Caenorhabditis elegans coq-5 – 2-methoxy-6-polyprenyl-1,4-benzoquinol methylase, mitochondrial

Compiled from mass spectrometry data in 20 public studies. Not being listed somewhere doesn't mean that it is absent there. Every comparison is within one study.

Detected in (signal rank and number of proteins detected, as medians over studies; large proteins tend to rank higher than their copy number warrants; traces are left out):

whole animal	no. 1000 of 5000 (3 studies, 1000 to 1600)
L4 larva	no. 1200 of 6000 (1 study)
young adult	no. 1200 of 4900 (1 study)
larva	no. 1400 of 3300 (1 study)
whole body	no. 1700 of 5200 (6 studies, 1200 to 1900)
whole organism	no. 1700 of 4500 (5 studies, 1500 to 3100)
intestine	no. 1300 of 2100 (1 study)
dauer larva	no. 1600 of 3100 (1 study)
gonad	no. 1500 of 2500 (1 study)
adult worm	no. 1400 of 2100 (1 study)
gravid adult	no. 2100 of 3400 (1 study)

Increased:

added Sip1 vs no added chaperone — insoluble fraction of lysate from non-synchronized hsp-17 deletion Caenorhabditis elegans heated at 37 °C — 1.6× (n=4)

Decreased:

added Sip1 vs no added chaperone — soluble fraction of lysate from non-synchronized hsp-17 deletion Caenorhabditis elegans heated at 37 °C — 1.6× (n=4)
day 5 vs day 1 of adulthood, wild type — whole adult C. elegans worms — 1.6× (n=4)

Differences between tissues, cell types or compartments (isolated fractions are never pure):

gonad vs intestine, tissue pooled from five worms — Caenorhabditis elegans — 1.7× lower (n=4)